# TG 16:0_17:0_13:0

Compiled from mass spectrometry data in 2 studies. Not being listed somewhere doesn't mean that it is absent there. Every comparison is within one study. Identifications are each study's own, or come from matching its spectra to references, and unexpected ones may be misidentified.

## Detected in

- blood plasma (Homo sapiens) [1 study]
- lung (Mus musculus) [1 study]
- lung (Mus musculus with Mycobacterium tuberculosis) [1 study]